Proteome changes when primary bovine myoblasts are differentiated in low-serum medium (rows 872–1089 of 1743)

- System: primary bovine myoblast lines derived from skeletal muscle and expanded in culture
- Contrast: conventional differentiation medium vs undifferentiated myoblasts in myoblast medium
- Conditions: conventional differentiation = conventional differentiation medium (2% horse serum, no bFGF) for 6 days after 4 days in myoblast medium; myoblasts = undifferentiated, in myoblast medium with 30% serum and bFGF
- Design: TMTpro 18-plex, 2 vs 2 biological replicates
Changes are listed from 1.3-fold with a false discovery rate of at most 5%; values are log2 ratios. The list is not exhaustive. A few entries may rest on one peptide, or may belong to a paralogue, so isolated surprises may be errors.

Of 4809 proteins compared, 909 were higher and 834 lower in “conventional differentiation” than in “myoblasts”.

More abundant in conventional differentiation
- STBD1 Starch binding domain 1 [E1BAJ4]: +0.8
- HSPB1 Heat shock protein beta-1 [Q3T149]: +0.8
- PALM2 AKAP2_C domain-containing protein [F1N1T3]: +0.8
- SLC15A4 Solute carrier family 15 member 4 [A6QQL0]: +0.8
- A0A3Q1M1G0 Uncharacterized protein: +0.8
- ITGAV Integrin alpha-V [P80746]: +0.8
- SERPINF1 Pigment epithelium-derived factor [Q95121]: +0.8
- CD58 CD58 molecule [F6PZJ9]: +0.8
- NNT NAD(P) transhydrogenase, mitochondrial [P11024]: +0.8
- TOR1AIP1 Torsin-1A-interacting protein 1 [F1N4E5]: +0.8
- KANK2 KN motif and ankyrin repeat domain-containing protein 2 [Q1LZH7]: +0.8
- ASPH Aspartyl/asparaginyl beta-hydroxylase [Q28056]: +0.8
- NHLRC3 NHL repeat containing 3 [A0A3Q1LRT0]: +0.8
- NDUFB3 NADH dehydrogenase [ubiquinone] 1 beta subcomplex subunit 3 [Q02365]: +0.8
- GFUS Tissue specific transplantation antigen P35B [A0A3Q1M2A1]: +0.8
- TPPP Tubulin polymerization-promoting protein [Q27957]: +0.8
- HMGCL Hydroxymethylglutaryl-CoA lyase, mitochondrial [Q29448]: +0.8
- APEH Acylamino-acid-releasing enzyme [P80227]: +0.8
- HSPA12A Heat shock protein family A (Hsp70) member 12A [A0A3Q1M166]: +0.8
- COX7C Cytochrome c oxidase subunit 7C, mitochondrial [P00430]: +0.8
- P3H3 Prolyl 3-hydroxylase 3 [E1BBC6]: +0.8
- HADH Hydroxyacyl-CoA dehydrogenase [F1N338]: +0.8
- DPYSL2 Dihydropyrimidinase-related protein 2 [O02675]: +0.8
- AGL Amylo-alpha-1, 6-glucosidase, 4-alpha-glucanotransferase [F1MHT1]: +0.8
- ACP2 Lysosomal acid phosphatase [Q0P5F0]: +0.8
- SERPINB6 Serpin B6 [O02739]: +0.8
- EIF4A2 Eukaryotic initiation factor 4A-II [Q3SZ65]: +0.8
- WARS2 Tryptophan--tRNA ligase, mitochondrial [Q3T099]: +0.8
- COPS6 COP9 signalosome complex subunit 6 [A6QQ21]: +0.8
- LSS Terpene cyclase/mutase family member [A0A3Q1MK38]: +0.8
- PYGB Alpha-1,4 glucan phosphorylase [F1MU24]: +0.8
- IDUA Iduronidase alpha-L- [A0A3Q1NAQ3]: +0.8
- STX2 Syntaxin 2 [A0A3Q1MPD9]: +0.8
- OXR1 Oxidation resistance protein 1 [A5PKL1]: +0.8
- YIPF1 Protein YIPF [A0A3Q1LL04]: +0.8
- TMEM201 Transmembrane protein 201 [Q32PF0]: +0.8
- ATP5F1D ATP synthase F(1) complex subunit delta, mitochondrial [P05630]: +0.8
- KLC4 Kinesin light chain 4 [Q2HJJ0]: +0.8
- HNMT Histamine N-methyltransferase [Q58DV7]: +0.8
- IGF2BP2 Insulin like growth factor 2 mRNA binding protein 2 [A0A3Q1MM04]: +0.8
- GLO1 Lactoylglutathione lyase [A4FUZ1]: +0.8
- VMA21 Vacuolar ATPase assembly integral membrane protein VMA21 [A2VDK9]: +0.8
- SLC25A3 Solute carrier family 25 member 3 [P12234]: +0.8
- LYPLAL1 LYPLAL1 protein [A5PK90]: +0.8
- ARPC5 Actin-related protein 2/3 complex subunit 5 [Q3SYX9]: +0.8
- TUBB3 Tubulin beta-3 chain [Q2T9S0]: +0.8
- SEC61A2 Protein transport protein Sec61 subunit alpha isoform 2 [Q2KHX4]: +0.8
- WDR37 WD repeat domain 37 [E1B9V7]: +0.8
- NAGK N-acetyl-D-glucosamine kinase [Q3SZM9]: +0.8
- PLPP3 Phospholipid phosphatase 3 [Q3SZE3]: +0.8
- SUCLG2 Succinate--CoA ligase [GDP-forming] subunit beta, mitochondrial [Q3MHX5]: +0.8
- TIMM9 Mitochondrial import inner membrane translocase subunit Tim9 [Q2KIV2]: +0.8
- ANXA11 Annexin A11 [P27214]: +0.8
- CLCN7 H(+)/Cl(-) exchange transporter 7 [Q4PKH3]: +0.8
- TCIRG1 V-type proton ATPase subunit a [Q1RMS1]: +0.8
- ATXN10 Ataxin-10 [Q2TBW0]: +0.8
- SFXN1 Sideroflexin-1 [Q5E9M8]: +0.8
- ETFA Electron transfer flavoprotein subunit alpha, mitochondrial [F1MWR3]: +0.8
- RAB5B RAB5B, member RAS oncogene family [F1MNI4]: +0.8
- SLC25A11 Mitochondrial 2-oxoglutarate/malate carrier protein [P22292]: +0.8
- DECR1 2,4-dienoyl-CoA reductase 1 [A0A3Q1LNW7]: +0.8
- EEA1 Early endosome antigen 1 [A0A3Q1LL65]: +0.8
- SGCD Sarcoglycan delta [E1BPR7]: +0.8
- SNTA1 Alpha-1-syntrophin [Q0P5E6]: +0.8
- ETHE1 Persulfide dioxygenase ETHE1, mitochondrial [Q3T094]: +0.8
- GNB4 G protein subunit beta 4 [A5PKD6]: +0.8
- GLCE D-glucuronyl C5-epimerase [O18756]: +0.8
- ERLIN2 Erlin-2 [Q1RMU4]: +0.8
- NPEPPS Aminopeptidase [E1BP91]: +0.8
- DLD Dihydrolipoyl dehydrogenase, mitochondrial [F1N206]: +0.8
- NDUFS3 NADH dehydrogenase [ubiquinone] iron-sulfur protein 3, mitochondrial [P23709]: +0.8
- TBC1D10A TBC1 domain family member 10A [F1MB46]: +0.8
- HSDL2 Hydroxysteroid dehydrogenase-like protein 2 [A4FUZ6]: +0.8
- PDHX Pyruvate dehydrogenase protein X component [P22439]: +0.8
- ETFDH Electron transfer flavoprotein-ubiquinone oxidoreductase, mitochondrial [Q2KIG0]: +0.8
- CORO2A Coronin-2A [Q32LP9]: +0.8
- COMMD2 COMM domain containing 2 [A7YWP6]: +0.8
- PDLIM7 Drebrin 1 [A1L5A7]: +0.8
- ZFPL1 Zinc finger protein-like 1 [Q2YDD3]: +0.8
- CTSD Cathepsin D [A0A3Q1M3Z5]: +0.8
- PDLIM4 PDZ and LIM domain protein 4 [Q3T005]: +0.8
- MCCC1 Methylcrotonoyl-CoA carboxylase 1 [A0A3Q1LRD6]: +0.8
- MTFR1L Mitochondrial fission regulator 1-like [Q3ZBW7]: +0.8
- BCKDHA 2-oxoisovalerate dehydrogenase subunit alpha, mitochondrial [P11178]: +0.8
- IDH1 Isocitrate dehydrogenase [NADP] cytoplasmic [Q9XSG3]: +0.8
- CYP1B1 17-alpha-hydroxyprogesterone aldolase [F1MNG1]: +0.8
- CDS2 Phosphatidate cytidylyltransferase 2 [A0JNC1]: +0.8
- SEC22B SEC22 homolog B, vesicle trafficking protein [A0A3Q1MMA1]: +0.8
- PRDX2 Peroxiredoxin-2 [Q9BGI3]: +0.8
- SELENOF Selenoprotein F [A8YXY3]: +0.8
- CNN2 Calponin-2 [Q3SYU6]: +0.8
- NIPSNAP3A Nipsnap homolog 3A [G3X6L8]: +0.8
- UQCR10 Cytochrome b-c1 complex subunit 9 [P00130]: +0.7
- GNA11 Guanine nucleotide-binding protein subunit alpha-11 [P38409]: +0.7
- HTATIP2 HIV-1 Tat interactive protein 2 [Q3SX02]: +0.7
- RCN1 Reticulocalbin 1 [G3N2L2]: +0.7
- CMBL Carboxymethylenebutenolidase homolog [F1N2I5]: +0.7
- UTRN Utrophin [F1MRT9]: +0.7
- DIPK1A Divergent protein kinase domain 1A [A4FV51]: +0.7
- ATPAF2 ATP synthase mitochondrial F1 complex assembly factor 2 [Q1LZ96]: +0.7
- TRAPPC2 Trafficking protein particle complex subunit 2 [Q3T0F2]: +0.7
- POMGNT1 Protein O-linked-mannose beta-1,2-N-acetylglucosaminyltransferase 1 [Q5EAB6]: +0.7
- SDHB Succinate dehydrogenase [ubiquinone] iron-sulfur subunit, mitochondrial [Q3T189]: +0.7
- GPX1 Glutathione peroxidase 1 [P00435]: +0.7
- ARL8B ADP-ribosylation factor-like protein 8B [Q2KI07]: +0.7
- PCNT Pericentrin [A0A3Q1M1H6]: +0.7
- HIBCH 3-hydroxyisobutyryl-CoA hydrolase, mitochondrial [Q2HJ73]: +0.7
- ALAD Delta-aminolevulinic acid dehydratase [Q58DK5]: +0.7
- CTSA Lysosomal protective protein [Q3MI05]: +0.7

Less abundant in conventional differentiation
- EIF2S1 Eukaryotic translation initiation factor 2 subunit 1 [P68102]: -0.7
- SF3B4 Splicing factor 3b subunit 4 [F1MWR2]: -0.7
- KCTD3 BTB domain-containing protein [E1BNC2]: -0.7
- SHCBP1 SHC binding and spindle associated 1 [E1B738]: -0.7
- E1BN14 G-patch domain and KOW motifs: -0.7
- P13753 BOLA class I histocompatibility antigen, alpha chain BL3-7: -0.7
- GNL2 Nucleolar GTP-binding protein 2 [F1MDN8]: -0.7
- A0A3Q1M720 Splicing factor 1: -0.7
- CDC37 Hsp90 co-chaperone Cdc37 [Q5EAC6]: -0.7
- DNAJA2 DnaJ homolog subfamily A member 2 [Q2HJ94]: -0.7
- RSL1D1 Ribosomal L1 domain-containing protein 1 [A4FV97]: -0.7
- RPA2 Replication protein A2 [Q2KI86]: -0.7
- SOAT1 O-acyltransferase [Q3T0N9]: -0.7
- OGT TPR_REGION domain-containing protein [A0A3Q1LZC7]: -0.7
- CCT8 T-complex protein 1 subunit theta [Q3ZCI9]: -0.7
- A0A3Q1ML83 Euchromatic histone lysine methyltransferase 1: -0.7
- BRIX1 Ribosome biogenesis protein BRX1 homolog [Q3SZZ0]: -0.7
- NOP2 NOP2 nucleolar protein [F1N3G2]: -0.7
- CFAP20 Cilia- and flagella-associated protein 20 [Q6B857]: -0.7
- SENP3 ULP_PROTEASE domain-containing protein [E1BKE9]: -0.7
- STIP1 Stress-induced-phosphoprotein 1 [Q3ZBZ8]: -0.7
- RPS20 Small ribosomal subunit protein uS10 [Q3ZBH8]: -0.7
- CRISPLD2 Cysteine-rich secretory protein LCCL domain-containing 2 [A6QLZ7]: -0.7
- ISCA1 Iron-sulfur cluster assembly 1 homolog, mitochondrial [Q3SZG8]: -0.7
- APC APC regulator of WNT signaling pathway [A0A3Q1LMC7]: -0.7
- POLA1 DNA polymerase [A0A3Q1LMS8]: -0.7
- MRTO4 mRNA turnover protein 4 homolog [A4FV84]: -0.7
- FES Tyrosine-protein kinase [Q5E9H3]: -0.7
- FAR1 Fatty acyl-CoA reductase [A0A3Q1NJQ0]: -0.7
- WDR77 Methylosome protein WDR77 [Q5E9I7]: -0.7
- A0A3Q1LSZ9 Exportin 5: -0.7
- EXOSC3 Exosome complex component RRP40 [Q3T0E1]: -0.7
- RPL7 Large ribosomal subunit protein uL30 [Q58DT1]: -0.7
- EIF5 Eukaryotic translation initiation factor 5 [F1N0F7]: -0.7
- AARSD1 Alanyl-tRNA editing protein Aarsd1 [Q32LK1]: -0.7
- ADK PfkB domain-containing protein [A0A3Q1MB39]: -0.7
- BCHE Cholinesterase [P32749]: -0.7
- FUS RNA-binding protein FUS [Q28009]: -0.7
- IMP3 U3 small nucleolar ribonucleoprotein protein IMP3 [Q3T0M3]: -0.7
- NPM1 Nucleophosmin [Q3T160]: -0.7
- POLE3 DNA polymerase epsilon subunit 3 [Q3SZN5]: -0.7
- RANBP1 Ran-specific GTPase-activating protein [Q3T0M7]: -0.7
- PPP1R10 Protein phosphatase 1 regulatory subunit 10 [E1BF96]: -0.7
- EIF3G Eukaryotic translation initiation factor 3 subunit G [F2Z4J5]: -0.7
- CDKN1A CDKN1A protein [A5PKM2]: -0.7
- NCBP1 Nuclear cap binding protein subunit 1 [E1BMM0]: -0.7
- RPS7 Small ribosomal subunit protein eS7 [A6H769]: -0.7
- HLTF Helicase like transcription factor [F1MLM2]: -0.7
- RPL28 Large ribosomal subunit protein eL28 [Q3T0L7]: -0.7
- GTF2E1 General transcription factor IIE subunit 1 [A6QLI8]: -0.7
- ADSL Adenylosuccinate lyase [A3KN12]: -0.7
- MTHFD1L Monofunctional C1-tetrahydrofolate synthase, mitochondrial [Q0VCR7]: -0.7
- RWDD1 RWD domain containing 1 [Q3ZC53]: -0.7
- DDX27 Probable ATP-dependent RNA helicase DDX27 [A1A4H6]: -0.7
- PTPN2 Tyrosine-protein phosphatase non-receptor type [A0A3Q1MPM2]: -0.7
- F6RJ01 Trans-golgi network protein 2: -0.7
- NKRF NFKB repressing factor [A0A3Q1MAF5]: -0.7
- P13752 BOLA class I histocompatibility antigen, alpha chain BL3-6: -0.7
- NT5C2 Cytosolic purine 5'-nucleotidase [O46411]: -0.7
- EXOSC8 Exosome complex component RRP43 [Q2KHU3]: -0.7
- HDAC1 Histone deacetylase 1 [Q32PJ8]: -0.7
- RBM3 RNA binding motif protein 3 [F6RBQ9]: -0.7
- MSH2 DNA mismatch repair protein Msh2 [Q3MHE4]: -0.7
- UGDH UDP-glucose 6-dehydrogenase [P12378]: -0.7
- RPL7A Large ribosomal subunit protein eL8 [Q2TBQ5]: -0.7
- DDX56 Probable ATP-dependent RNA helicase DDX56 [Q3SZ40]: -0.7
- RPS24 Small ribosomal subunit protein eS24 [Q56JU9]: -0.7
- SMG9 Nonsense-mediated mRNA decay factor SMG9 [Q2YDD2]: -0.7
- A0A3Q1LLE7 Uncharacterized protein: -0.7
- BAZ1A Bromodomain adjacent to zinc finger domain 1A [E1BN25]: -0.7
- VASN VASN protein [A4IFA5]: -0.7
- USP4 Ubiquitin carboxyl-terminal hydrolase 4 [A6QR55]: -0.7
- WDR36 WD_REPEATS_REGION domain-containing protein [A0A3Q1M2E0]: -0.7
- EIF2S3 Eukaryotic translation initiation factor 2 subunit 3 [Q2KHU8]: -0.7
- F1MMR8 Nudix hydrolase 5: -0.7
- A0A3Q1LW69 Ataxin 2 like: -0.7
- IL6ST Interleukin 6 signal transducer [E1BD36]: -0.7
- U2AF2 U2 snRNP auxiliary factor large subunit [Q24JZ8]: -0.7
- SRSF2 Serine/arginine-rich splicing factor 2 [Q3MHR5]: -0.7
- BUD23 18S rRNA (guanine-N(7))-methyltransferase [Q58DP0]: -0.7
- PLAT Tissue-type plasminogen activator [Q28198]: -0.7
- POLRMT DNA-directed RNA polymerase [E1BCZ0]: -0.7
- MTIF3 Translation initiation factor IF-3, mitochondrial [Q32KZ1]: -0.7
- A0A3Q1LVQ8 Zinc finger Ran-binding domain-containing protein 2: -0.7
- EIF2S2 Eukaryotic translation initiation factor 2 subunit 2 [A0A3Q1LQI5]: -0.7
- WDR70 WD repeat-containing protein 70 [Q32LB0]: -0.7
- F1MZU1 La ribonucleoprotein domain family member 1: -0.7
- TMEM165 GDT1 family protein [E1B731]: -0.7
- WDR12 Ribosome biogenesis protein WDR12 [Q0VC24]: -0.7
- RPL18 Large ribosomal subunit protein eL18 [Q5E973]: -0.7
- STRAP Serine-threonine kinase receptor-associated protein [Q5E959]: -0.7
- NOSIP Nitric oxide synthase-interacting protein [Q3SWY5]: -0.7
- LUC7L2 FMC1-LUC7L2 readthrough [F1MYQ8]: -0.7
- ELOVL5 Very long chain fatty acid elongase 5 [Q2KJD9]: -0.7
- NAT10 RNA cytidine acetyltransferase [F1MPG7]: -0.7
- REXO4 REX4 homolog, 3'-5' exonuclease [F1N5B5]: -0.7
- AGPS Alkylglycerone-phosphate synthase [A0A3Q1NBU3]: -0.7
- A0A3Q1M6V4 Small nuclear ribonucleoprotein D3 polypeptide: -0.7
- CPB2 Carboxypeptidase B2 [Q2KIG3]: -0.7
- GTF2F2 General transcription factor IIF subunit 2 [Q2T9L9]: -0.7
- ANAPC1 Anaphase promoting complex subunit 1 [A0A3Q1N0U6]: -0.7
- NTN4 NTN4 protein [A7MB18]: -0.7
- MTREX Mtr4 exosome RNA helicase [A6H714]: -0.7
- UTP15 U3 small nucleolar RNA-associated protein 15 homolog [A7MB12]: -0.7
- TRMT1 tRNA methyltransferase 1 [F6R277]: -0.7
- MTHFD2 Bifunctional methylenetetrahydrofolate dehydrogenase/cyclohydrolase, mitochondrial [Q0P5C2]: -0.7
- NOP14 NOP14 nucleolar protein [A5PKD1]: -0.7
- RBM34 RNA-binding protein 34 [F6QT33]: -0.7
- CCT4 T-complex protein 1 subunit delta [F1N0E5]: -0.7